Title: Canis lupus RAB11A, Ras-related protein Rab-11A [P62490]

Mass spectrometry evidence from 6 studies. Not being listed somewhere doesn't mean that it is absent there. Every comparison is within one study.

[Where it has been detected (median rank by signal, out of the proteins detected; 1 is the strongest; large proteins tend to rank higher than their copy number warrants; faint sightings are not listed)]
mammary tumor — rank 550 of 2000 (1 study)

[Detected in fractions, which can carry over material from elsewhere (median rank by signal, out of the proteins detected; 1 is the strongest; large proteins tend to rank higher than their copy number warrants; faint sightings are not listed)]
dog uterine stromal cells, extracellular vesicles — rank 100 of 2200 (1 study)
cerebrospinal fluid, extracellular vesicles — rank 220 of 1300 (1 study)
MDCK cells, extracellular vesicles — rank 190 of 680 (2 studies, 150 to 230)

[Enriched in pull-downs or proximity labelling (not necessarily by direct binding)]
anti-GFP pull-downs from MDCK-C7 cells expressing tagged human claudins or GFP | claudin 15 pull-down vs GFP alone | 2.9x (n=4)
anti-GFP pull-downs from MDCK-C7 cells expressing tagged human claudins or GFP | claudin 18.1 pull-down vs GFP alone | 2.3x (n=4)

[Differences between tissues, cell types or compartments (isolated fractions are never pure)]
pooled cerebrospinal fluid from dogs | SEC fraction 3 vs SEC fraction 4 | 4.7x higher (n=3)
pooled cerebrospinal fluid from dogs | SEC fraction 3 vs SEC fraction 5 | 7.9x higher (n=3)